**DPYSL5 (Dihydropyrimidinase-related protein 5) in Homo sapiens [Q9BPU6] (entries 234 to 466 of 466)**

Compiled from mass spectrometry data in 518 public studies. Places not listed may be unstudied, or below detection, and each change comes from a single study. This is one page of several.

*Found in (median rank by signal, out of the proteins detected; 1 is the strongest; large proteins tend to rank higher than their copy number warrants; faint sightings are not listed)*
• trophoblast stem cells	#2900 of 5200 (2 studies, 2500 to 3400)
• nasal mucosa	#2600 of 4000 (1 study)
• craniopharyngioma	#3000 of 5300 (1 study)
• iPSC-derived cardiomyocytes	#3300 of 6200 (3 studies, 1300 to 4400)
• A549 cells (Homo sapiens with Human adenovirus C serotype 5)	#3200 of 5600 (1 study)
• MDA-MB-415 cells	#2700 of 4000 (1 study)
• Huh7 cells	#3800 of 7900 (6 studies, 530 to 5000)
• LNCaP cells	#3700 of 6400 (4 studies, 2300 to 4300)
• lymphoma cell lines	#4400 of 9100 (1 study)
• NCI-H929 cells	#4200 of 8500 (1 study)
• MDA-MB-468 cells	#3900 of 7000 (2 studies, 520 to 7200)
• MCF-7 cells	#3800 of 6600 (9 studies, middle half 3000 to 4200)
• RCC4 cells	#3800 of 6300 (1 study)
• U2OS cells	#3900 of 6700 (10 studies, middle half 1800 to 4200)
• 1321N1 cells	#5000 of 11000 (1 study)
• A375R cells	#3600 of 5600 (1 study)
• Ishikawa cells	#4000 of 6800 (1 study)
• hESC-derived organoids	#4200 of 7200 (1 study)
• HFFF-TERT fibroblasts (Homo sapiens with human cytomegalovirus)	#3800 of 5800 (1 study)
• Huh7 cells (Homo sapiens with SARS coronavirus)	#4100 of 6500 (1 study)
• SW620 cells	#4700 of 7900 (1 study)
• NCI-H1568 cells	#4500 of 7200 (1 study)
• cardiac organoids	#4400 of 6600 (1 study)
• metastatic pancreatic ductal adenocarcinoma tumor	#4500 of 7000 (1 study)
• D283 Med cells	#5400 of 9600 (1 study)
• Huh7 cells (Homo sapiens with MERS coronavirus)	#4600 of 6900 (1 study)
• JJN-3 cells	#5200 of 8400 (1 study)
• BT-20 cells	#5200 of 8100 (1 study)
• LS180 cells	#6500 of 11000 (1 study)

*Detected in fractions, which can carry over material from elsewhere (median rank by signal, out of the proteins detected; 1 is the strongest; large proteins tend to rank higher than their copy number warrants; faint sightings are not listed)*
• fetal cortex cerebroids, cellular CHAPS-soluble fraction	#48 of 2700 (1 study)
• Brodmann area 39 cortex, sarkosyl-insoluble fraction	#34 of 1200 (1 study)
• iPSC-derived motor neurons, synaptosomes	#64 of 3300 (1 study)
• SH-SY5Y cells, cell surface	#60 of 2300 (1 study)
• retina, lysis buffer extract	#100 of 4400 (1 study)
• fetal cortex cerebroids, soluble ECM fraction	#87 of 2800 (1 study)
• frontal cortex, high-speed pellet	#70 of 1100 (1 study)
• cerebral cortex, microvessels	#170 of 6100 (1 study)
• LAPC-4 cells, extracellular vesicles	#190 of 5600 (1 study)
• fetal cortex cerebroids, insoluble extracellular matrix fraction	#120 of 2500 (1 study)
• angular gyrus, sarkosyl-insoluble fraction	#230 of 7500 (1 study)
• HL-60 cells, SMA-resistant membranes	#100 of 1400 (1 study)
• white matter, extracellular vesicles	#170 of 3500 (1 study)
• spinal microtissues, culture medium	#86 of 830 (1 study)
• KG-1a cells, SMA-resistant membranes	#160 of 2700 (1 study)
• retina, RIPA buffer extract	#230 of 4600 (1 study)
• retina, extracellular vesicles	#120 of 1300 (1 study)
• spinal cord, synaptoneurosomes	#260 of 5500 (1 study)
• brain, total lysate	#120 of 1100 (1 study)
• caudate nucleus, extracellular vesicles	#110 of 840 (1 study)
• cerebral organoids, extracellular vesicles	#140 of 1300 (1 study)
• HEK293T cells, gel filtration complex fractions	#170 of 1500 (1 study)
• iPSC-derived cortical neurons, insoluble fraction	#240 of 3200 (1 study)
• brain, extracellular vesicles	#220 of 2400 (2 studies, 210 to 230)
• cerebral cortex, synaptoneurosomes	#330 of 5400 (1 study)
• substantia nigra pars compacta, neuromelanin granules	#160 of 1200 (1 study)
• brain, sarkosyl-insoluble fraction	#270 of 2500 (1 study)
• subventricular zone, extracellular matrix	#150 of 700 (1 study)
• frontal cortex, aggregate-depleted supernatant	#220 of 1500 (1 study)
• NGP cells, plasma membrane	#440 of 5500 (1 study)
• angular gyrus, Sarkosyl-soluble fraction	#380 of 4000 (1 study)
• NCI-H2081 cells, culture medium	#230 of 1400 (1 study)
• brain white matter, myelin	#420 of 4600 (1 study)
• iPSC-derived astrocytes, culture medium	#390 of 3100 (1 study)
• cingulate gyrus, sarkosyl-insoluble fraction	#230 of 1100 (1 study)
• HCT116 cells, culture medium	#340 of 2400 (1 study)
• cerebral cortex, synaptosomes	#230 of 840 (1 study)
• LoVo cells, extracellular vesicles	#370 of 2000 (1 study)
• neuroblastoma tumoroids, culture medium	#300 of 1200 (1 study)
• iPSC-derived astrocytes, extracellular vesicles	#520 of 3600 (1 study)
• hippocampus, lysis buffer extract	#570 of 4300 (1 study)
• SW480 cells, culture medium	#420 of 2200 (1 study)
• NLF cells, plasma membrane	#620 of 4300 (1 study)
• HBEC34-KT cells, culture medium	#690 of 5000 (1 study)
• neuroblastoma xenograft, plasma membrane	#640 of 4300 (1 study)
• iPSC-derived astrocytes, extracellular vesicles (Homo sapiens with JC polyomavirus)	#610 of 3600 (1 study)
• cerebral cortex, sarkosyl-insoluble fraction	#440 of 1800 (1 study)
• NBL-S cells, plasma membrane	#750 of 4800 (1 study)
• NB-EBC1 cells, plasma membrane	#780 of 5000 (1 study)
• frontal cortex, sarkosyl-insoluble fraction	#540 of 2100 (1 study)
• HAP1 cells, nucleus	#610 of 2400 (1 study)
• glioblastoma cells, culture medium	#640 of 2300 (1 study)
• hippocampus, RIPA buffer extract	#940 of 4200 (1 study)
• HEK293 cells, soluble fraction	#1000 of 4200 (1 study)
• SH-SY5Y cells, plasma membrane	#1200 of 4600 (1 study)
• HEK293T cells, extracellular vesicles	#1200 of 4200 (1 study)
• HEK293F cells, cytoplasm	#1400 of 5700 (1 study)

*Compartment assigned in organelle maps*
• nucleus (UniProt gives cytoplasm)	U2OS cells, NCI-H1975 cells, NCI-H727 cells
• cytosol	HEK293 cells, iNeurons, A549 cells

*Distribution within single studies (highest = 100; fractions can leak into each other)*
• MDA-MB-157 cells 100, CAL-51 cells 63, MCF7 cells 63, SUM149PT cells 59, down to HCC38 cells 46
• cortical neurons 100, neural progenitor cells 32, induced pluripotent stem cells 1
• embryoid bodies 100, induced pluripotent stem cells 35, foreskin fibroblasts 25
• embryoid bodies 100, embryonic stem cells 50, foreskin fibroblasts 41
• embryonic stem cells 100, embryoid bodies 86, foreskin fibroblasts 52
• COR-L24 cells 100, KYSE-270 cells 8, SU.86.86 cells 2
• subplate 100, spinal cord 84, cerebellar white matter 55, striatum 52, down to medial ganglionic eminence 20
• HEK293T cells 100, CAL-33 cells 49, Jurkat cells 48, SK-N-AS cells 30
• HEK293T cells 100, U2OS cells 23, HCT116 cells 22, RPE1 cells 4
• Huh7 cells 100, SNU-387 cells 100, HLF cells 94, PH5CH hepatocytes 77, down to Hep3B cells 45
• NCI-H2030 cells 100, LPS141 cells 35, MCF7 cells 19, SK-MEL-147 cells 13
• Panc 10.05 cells 100, PANC-1 cells 59, HPAC cells 33, MIA PaCa-2 cells 11, down to SW1990 cells 3
• HEK293 cells 100, U2OS cells 69, RKO cells 67, A549 cells 49, down to Jurkat cells 12
• PH5CM-LTb1 cells 100, Huh7 cells 58, SNU-387 cells 58, HLF cells 54, down to Hep3B cells 26
• IGROV1 cells 100, ES-2 cells 87, OVSAHO cells 82, A2780 cells 78, down to JHOC-5 cells 40
• fractions of neural stem cells: cytosol 100, whole 100, nucleus 40
• fractions of HEK293T cells: microsomes 100, whole 76, REEP5-positive ER membrane vesicles 42

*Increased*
• human cerebral organoids derived from stem cells; day 25 vs day 0 of differentiation: 1.6× (n=4)
• human cerebral organoids derived from stem cells; day 43 vs day 0 of differentiation: 2.1× (n=4)
• human cerebral organoids derived from stem cells; day 70 vs day 0 of differentiation: 2.9× (n=4)
• human cerebral organoids derived from stem cells; day 120 vs day 0 of differentiation: 3× (n=4)
• cortical neurons differentiated from human induced pluripotent stem cells vs neural progenitor cells differentiated from human induced pluripotent stem cells; neurons vs neural progenitor cells: 2.8× (n=6)
• 10-week cortical organoids differentiated from human induced pluripotent stem cells vs human induced pluripotent stem cells (UCLiOO017-A-1 line); cortical organoids (IDMA medium) vs undifferentiated iPSCs: 170× (n=3)
• 10-week cortical organoids differentiated from human induced pluripotent stem cells vs human induced pluripotent stem cells (UCLiOO017-A-1 line); cortical organoids (BrainPhys medium) vs undifferentiated iPSCs: 140× (n=3)
• human neural stem cells differentiated in culture for 14 days vs human neural stem cells in culture; 14 days of differentiation (PBS) vs undifferentiated: 1.8× (n=3)
• human neocortex-derived neuroepithelial stem cell cultures; 30 days of differentiation vs undifferentiated stem cells: 6× (n=3)
• human neocortex-derived neuroepithelial stem cell cultures; 60 days of differentiation vs undifferentiated stem cells: 4.9× (n=3)
• human neocortex-derived neuroepithelial stem cell cultures; 90 days of differentiation vs undifferentiated stem cells: 8.2× (n=3)
• human neocortex-derived neuroepithelial stem cell cultures; 120 days of differentiation vs undifferentiated stem cells: 2.2× (n=2)
• embryoid bodies differentiated from human hi12 iPSCs vs human hi12 induced pluripotent stem cells; embryoid bodies vs iPSCs: 2.6× (n=3)
• embryoid bodies differentiated from human H9 embryonic stem cells vs human H9 embryonic stem cells; embryoid body differentiation vs undifferentiated stem cells: 2× (n=3)
• FACS-sorted erythroid cells from in vitro differentiation of human CD34+ hematopoietic stem and progenitor cells; polychromatophilic stage vs late basophilic stage: 1.7× (n=4)
• FACS-sorted erythroid cells from in vitro differentiation of human CD34+ hematopoietic stem and progenitor cells; orthochromatic stage vs polychromatophilic stage: 1.7× (n=4)
• patient-derived GNS166 glioma stem cells cultured as adherent neural stem cell cultures; 5 µM FRB44 vs untreated: 2.4× (n=4)
• patient-derived GNS166 glioma stem cells cultured as adherent neural stem cell cultures; 5 µM FRB56 vs untreated: 2× (n=4)
• extracellular vesicles from human HEK-293T cells; TSPAN3 overexpression vs CD63 overexpression: 4× (n=3)
• human embryonic stem cell-derived skeletal muscle myotubes (GENEA016 line) differentiated in culture; testosterone, follistatin and myokine cocktail combined vs untreated: 2.5× (n=3)
• human embryonic stem cell-derived skeletal muscle myotubes (GENEA016 line) differentiated in culture; follistatin vs untreated: 2.4× (n=3)
• human hiPSC-derived Ngn2-induced neurons vs human hiPSCs; Ngn2-induced neurons (18 days) vs hiPSCs: 92× (n=2)
• human iPSC-derived NGN2-induced glutamatergic neurons; differentiation time point 10 vs time point 1: 11× (n=2)
• H9 human embryonic stem cells differentiating into induced neurons by NGN2 induction; day 2 vs day 0 of neuronal differentiation: 2× (n=2)
• H9 human embryonic stem cells differentiating into induced neurons by NGN2 induction; day 4 vs day 0 of neuronal differentiation: 4× (n=2)
• H9 human embryonic stem cells differentiating into induced neurons by NGN2 induction; day 6 vs day 0 of neuronal differentiation: 7.7× (n=2)
• H9 human embryonic stem cells differentiating into induced neurons by NGN2 induction; day 8 vs day 0 of neuronal differentiation: 12× (n=2); this study has 2 more such comparisons
• human iPSC-derived NGN2-induced glial-free excitatory neurons (igNeurons) differentiated from iPSCs; 9 days of differentiation vs undifferentiated iPSCs: 18× (n=3)
• human iPSC-derived NGN2-induced glial-free excitatory neurons (igNeurons) differentiated from iPSCs; day 40 neurons vs undifferentiated iPSCs: 17× (n=3)
• human iPSC-derived cells carrying doxycycline-inducible NGN2, cultured feeder-free; day 7 of neuronal induction vs undifferentiated iPSCs: 20× (n=3)
• human iPSC-derived cells carrying doxycycline-inducible NGN2, cultured feeder-free; day 14 of neuronal induction vs undifferentiated iPSCs: 33× (n=3)
• human induced pluripotent stem cells 201B7 vs human dermal fibroblasts HDF1388 in culture; iPSC 201B7 vs parental dermal fibroblasts: quantified only in iPSC (n=3)
• human KOLF2.1J iPSCs differentiated into neurons in culture; day 3 of neuronal differentiation vs undifferentiated iPSCs: 7.8× (n=5)
• human KOLF2.1J iPSCs differentiated into neurons in culture; day 7 of neuronal differentiation vs undifferentiated iPSCs: 44× (n=5)
• human KOLF2.1J iPSCs differentiated into neurons in culture; day 10 of neuronal differentiation vs undifferentiated iPSCs: 78× (n=5)
• human KOLF2.1J iPSCs differentiated into neurons in culture; day 14 of neuronal differentiation vs undifferentiated iPSCs: 97× (n=5); this study has 2 more such comparisons
• human NGN3-inducible iPSC-derived neurons (NGN3m line) differentiated in culture; day 3 vs day 0 of doxycycline-induced NGN3 differentiation: 15× (n=3)
• human NGN3-inducible iPSC-derived neurons (NGN3m line) differentiated in culture; day 5 vs day 0 of doxycycline-induced NGN3 differentiation: 60× (n=3)
• human NGN3-inducible iPSC-derived neurons (NGN3m line) differentiated in culture; day 5 vs day 3 of doxycycline-induced NGN3 differentiation: 3.8× (n=3)
• human JMSU1 bladder cancer cells; erdafitinib-resistant vs parental: quantified only in resistant (n=3)
• kidney organoids differentiated from human induced pluripotent stem cells; day 34 vs day 22 of differentiation: 1.8× (n=3)
• human LUHMES cells differentiated towards neurons in culture; day 15 of differentiation vs day 0, wild type: 7.5× (n=3)
• early-stage non-small cell lung cancer tumours; large cell neuroendocrine carcinoma vs adenocarcinoma: 1.4× (n=10)
• human MCF7 breast cancer cells; long-term estrogen-deprived (LTED) vs parental, both serum-starved and unstimulated: 3.1× (n=3)
• human MCF7 breast cancer cells; tamoxifen-resistant (TAMR) vs parental, both serum-starved and unstimulated: 1.6× (n=3)
• human MCF7 breast cancer cells; long-term estrogen-deprived (LTED) cells in their own estrogen-free medium vs parental cells in normal medium: 3.2× (n=3)
• human MCF7 breast cancer cells; long-term estrogen deprivation vs parental regular medium: 5.7× (n=3)
• human MIA PaCa-2 pancreatic cancer cells; JPH203 vs untreated: 1.4× (n=3)
• human iPSC-derived patterned motor neurons; differentiation time point 10 vs time point 1: 6.6× (n=2)
• primary human myotubes differentiated in culture from skeletal muscle myoblasts in serum-free medium; day 10 vs day 1 of differentiation, without IGF1: 9.4× (n=4)
• primary human myotubes differentiated in culture from skeletal muscle myoblasts in serum-free medium; day 10 vs day 1 of differentiation, with IGF1: 3.4× (n=4)
• neural progenitor cells differentiated from human induced pluripotent stem cells vs human induced pluripotent stem cells; neural progenitor cells vs pluripotent stem cells: 62× (n=6)
• iPSC-derived neural stem cells from human donors; 3D neurosphere culture vs 2D monolayer culture: 1.4× (n=5)
• 3D neural stem cell spheroids derived from human SBAD2 iPSCs by neural induction vs human SBAD2 induced pluripotent stem cells; day 21 neural stem cells vs day 0 iPSCs: 14× (n=5)
• human OCI-Ly18 diffuse large B cell lymphoma cells; EZH2 inhibitor vs DMSO: 1.5× (n=4)
• human OCI-Ly18 diffuse large B cell lymphoma cells; DOT1L inhibitor plus EZH2 inhibitor vs DMSO: 1.7× (n=4)
• human ReNcell neural stem cells differentiated into neurons; day 18 vs day 0 of neuronal induction, 2D culture: 1.3× (n=2)
• human RWPE-1 benign prostate epithelial cells; KSFM vs MEM culture medium in RWPE-1 cells: 1.6× (n=3)
• human SH-SY5Y neuroblastoma cells; differentiated vs undifferentiated, wild type: 2.1× (n=3)
• human pluripotent stem cells differentiating into cerebral organoids; 1 day vs 0 min of differentiation: 1.4× (n=4)
• human pluripotent stem cells differentiating into cerebral organoids; 4 days vs 0 min of differentiation: 2.4× (n=4)
• human pluripotent stem cells differentiating into cerebral organoids; 8 days vs 0 min of differentiation: 3.4× (n=4)
• post-mortem middle temporal lobe grey matter from human donors; early-onset Alzheimer's disease vs age-matched cognitively unimpaired younger controls: 1.6× (n=11)
• chromatin fraction of human U2OS cells; H2O2 (60 min) vs untreated: 2.4× (n=4)
• human umbilical vein endothelial cells (HUVEC) cultured under flow or static conditions; laminar shear stress vs static: 4.3× (n=4)

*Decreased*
• human 22Rv1 prostate cancer cells vs human RWPE-1 benign prostate epithelial cells; 22Rv1 prostate cancer cells vs benign RWPE-1 cells, both in MEM: 6.7× (n=3)
• human A549 lung adenocarcinoma cells; bleomycin (60 ug/mL, 72 h) vs DMSO control: 1.5× (n=5)
• human HAP1 cells; NAA35 knockout vs wild type: 4.8× (n=4)
• human HEK293 cells; ATP5F1B knockout vs wild type: 1.5× (n=3)
• human HEK293T cells; NDUFS2 knockout vs wild type: 1.5× (n=3)
• human HT29 colorectal cancer cells; PHD2 and GSTP1 double knockout vs control: 1.9× (n=3)
• induced hepatocytes differentiated from human iPSCs in culture vs human induced pluripotent stem cells; induced hepatocytes vs iPSCs, both control: quantified only in iPSC control (n=5)
• human iPSC-derived cardiomyocytes; day 60 vs day 5 of maturation, wild type: quantified only in WT day 5 (n=3)
• human induced pluripotent stem cells differentiated into keratinocytes in culture; day 17 of differentiation vs day 0: 1.7× (n=5)
• human induced pluripotent stem cells differentiated into keratinocytes in culture; passage 0 vs day 17 of differentiation: quantified only in Day 17 (n=5)
• human Ff-I01 iPSCs differentiated into hepatocyte-like cells in 2D culture; day 4 of differentiation vs day 0 iPSCs: 1.8× (n=2)
• human Ff-I01 iPSCs differentiated into hepatocyte-like cells in 2D culture; day 7 of differentiation vs day 0 iPSCs: 3× (n=3)
• human Ff-I01 iPSCs differentiated into hepatocyte-like cells in 2D culture; day 9 of differentiation vs day 0 iPSCs: 2.4× (n=3)
• human Ff-I01 iPSCs differentiated into hepatocyte-like cells in 2D culture; day 11 of differentiation vs day 0 iPSCs: 2.7× (n=3); this study has 3 more such comparisons
• human K029A melanoma cells; chronic BRAF-inhibitor resistant vs parental, both DMSO-treated: 1.6× (n=3)
• human LNCaP prostate cancer cells vs human RWPE-1 benign prostate epithelial cells; LNCaP prostate cancer cells vs benign RWPE-1 cells, both in MEM: 8.3× (n=3)
• human LNCaP cells grown in charcoal-stripped serum medium; 10 nM R1881 vs ethanol vehicle: 1.5× (n=3)
• human MCF7 breast cancer cells; STARD7 shRNA knockdown vs control shRNA: 1.6× (n=3)
• human MCF7 breast cancer cells; tamoxifen-resistant (TAMR) cells with 4-hydroxytamoxifen vs parental cells in normal medium: quantified only in parental (n=3)
• primary human myotubes differentiated in culture from skeletal muscle myoblasts in serum-free medium; IGF1 supplementation vs none, day 9 of differentiation: 1.6× (n=4)
• primary human myotubes differentiated in culture from skeletal muscle myoblasts in serum-free medium; IGF1 supplementation vs none, day 10 of differentiation: 1.6× (n=4)
• human OMM2.5 uveal melanoma cells expressing Cas9 with a doxycycline-inducible CDS2 sgRNA; doxycycline-induced CDS2 knockout vs DMSO vehicle: 1.5× (n=3)
• pancreatic cells differentiated in vitro from human embryonic stem cell line HUES8; day 59 duct-like organoids vs day 13 pancreatic progenitors: 3.9× (n=3)
• human PaTu-8902 pancreatic cancer cells; 500 nM brequinar (7 days) vs DMSO: 1.6× (n=3)
• human PaTu-8902 pancreatic cancer cells; 5 uM brequinar (7 days) vs DMSO: 2.1× (n=3)
• human PC3 prostate cancer cells vs human RWPE-1 benign prostate epithelial cells; PC3 prostate cancer cells vs benign RWPE-1 cells, both in MEM: 2.5× (n=3)
• human induced pluripotent stem cell-derived retinal pigment epithelium monolayers; 48 h after enzymatic dissociation vs undissociated monolayer: 1.4× (n=3)
• human SW620 colorectal adenocarcinoma cells vs human SW480 colorectal adenocarcinoma cells; SW620 vs SW480 cells: 3× (n=3)
• human WERI-RB1 retinoblastoma cells; etoposide-resistant WERI-ETOR vs parental WERI-RB1: 2.9× (n=5)
• laser-microdissected formalin-fixed post-mortem human brain tissue; MS chronic inactive lesion vs control white matter: 2.7× (n=3)

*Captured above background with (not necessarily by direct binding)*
• streptavidin pull-downs of biotinylated proteins from human HEK293 Flp-In T-REx cells carrying BirA*-FLAG-HDLBP; BirA*-FLAG-HDLBP induced (doxycycline) vs uninduced, both with biotin: quantified only in HDLBP BioID (n=2)
• streptavidin pull-downs of biotinylated proteins from human HEK293 cells expressing BioID2 fusions; nsp1-BioID2 pull-down vs BioID2-HA control pull-down: 5.1× (n=2)
• streptavidin pull-downs of biotinylated proteins from human HEK293 DPP9 knockout Flp-In T-REx cells; HA-miniTurboID-DPP9 S730A pull-down vs cells without bait, both with thapsigargin: 9.2× (n=2)
• acyl-biotin exchange streptavidin pull-downs from human HEK293 cells; hydroxylamine-treated (S-palmitoylated protein enrichment) vs no hydroxylamine control: 19× (n=4)
• anti-HA immunoprecipitates from human HEK293 Flp-In T-REx FAM136A knockout cells grown on glucose; HA-CCDC127 pull-down vs mock, both in FAM136A knockout cells: quantified only in HA-CCDC127 (n=4)
• endogenous immunoprecipitations from human HEK293T cells; SETD1A IP vs IgG control IP: quantified only in SETD1A IP (n=3)
• anti-GFP pull-downs from human HEK293T cells expressing EGFP-RBM10 vs anti-GFP pull-downs from human HEK293T cells expressing EGFP; EGFP-RBM10 pull-down vs EGFP alone, both untreated: quantified only in RBM10 untreated (n=3)

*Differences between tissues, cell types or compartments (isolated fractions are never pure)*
• extracellular vesicles isolated by density gradient from postmortem brain tissue of individuals with Alzheimer's disease; density fraction 4 (endo-lysosomal-enriched EVs) vs fraction 1 (plasma membrane-enriched EVs): 2.4× lower (n=8)
• extracellular vesicles isolated by density gradient from postmortem brain tissue of individuals with Alzheimer's disease; density fraction 7 (mitochondria-enriched EVs) vs fraction 4 (endo-lysosomal-enriched EVs): 2× lower (n=8)
• extracellular vesicles isolated by density gradient from postmortem brain tissue of individuals with Alzheimer's disease; density fraction 8 vs fraction 1: 4.6× lower (n=5)
• cortical brain tissue of healthy adult humans; isolated cerebral vessels vs bulk cortical tissue: 16× lower (n=4)
• FACS-sorted cells from human cerebral organoids carrying a DCX-YFP reporter; DCX-YFP positive vs negative cells, time point 2: 3.6× higher (n=3)
• Homo sapiens cultured cells; nucleus vs cytoplasm in mock-infected cells: 7.6× higher (n=4)
• Homo sapiens; foreskin fibroblasts vs HS980 embryonic stem cells: 1.9× lower (n=3)
• Homo sapiens HEK293F cells; nuclear fraction vs cytoplasmic fraction: 4.3× lower (n=4)
• human HEK293T cells expressing cleavable epitope-tagged SEC61b; microsomes vs cell lysate: 3.7× lower (n=3)
• Homo sapiens iPSC-derived cortical neurons; neurites vs somata, wild-type ZNF804A: 2× higher (n=5)
• sorted cells of the IDH1-mutant astrocytoma-derived line LGG275 after growth factor withdrawal; CD44-negative GLAST-negative oligodendrocyte-like cells vs CD44-positive GLAST-positive astrocyte-like cells: 1.9× lower (n=3)
• human neural stem cells; nucleus vs whole cell input: 2.1× lower (n=4)
• human neural stem cells; nucleus vs cytosol: 2.4× lower (n=4)
• Homo sapiens; hSYN1::dTomato+ neurons vs SOX2::EGFP+ progenitors at day 40: 1.5× higher (n=3)
• Homo sapiens; hSYN1::dTomato+ neurons vs SOX2::EGFP+ progenitors at day 60: 1.3× higher (n=3)
• Homo sapiens; hSYN1::dTomato+ neurons vs SOX2::EGFP+ progenitors at day 120: 1.5× higher (n=3)
• laser-microdissected formalin-fixed post-mortem human brain tissue; white matter vs cortex in control brain: 2.2× higher (n=3)

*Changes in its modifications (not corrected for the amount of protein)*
• K115 acetylation (Q9BPU6): human HAP1 cells; HDAC3 knockout with catalytically inactive HDAC3 vs wild type: 1.4× lower (n=3)
• K460 acetylation (Q9BPU6): human HAP1 cells; HDAC3 knockout with catalytically inactive HDAC3 vs wild type: 1.5× lower (n=3)
• K504 acetylation (Q9BPU6): human HAP1 cells; HDAC3 knockout with catalytically inactive HDAC3 vs wild type: 1.3× lower (n=3)
• S532 phosphorylation (Q9BPU6): human BT-474 cells; 10% serum (10 min) vs untreated: 9.7× lower (n=4)
• T509 phosphorylation (Q9BPU6): human BE(2)-C MYCN-amplified neuroblastoma cells; vincristine vs untreated: 3× higher (n=3)
• T514 phosphorylation (Q9BPU6): human BE(2)-C MYCN-amplified neuroblastoma cells; vincristine vs untreated: 3.5× higher (n=3)
• T514 phosphorylation (Q9BPU6): human pluripotent stem cells differentiating into cerebral organoids; 4 days vs 0 min of differentiation: 1.6× higher (n=4)
• T514 phosphorylation (Q9BPU6): human pluripotent stem cells differentiating into cerebral organoids; 8 days vs 0 min of differentiation: 2.1× higher (n=4)
• T514 phosphorylation (Q9BPU6): human SW-480 colorectal adenocarcinoma cells; LB-100 (4 µM, 12 h) vs untreated: 3.1× higher (n=4)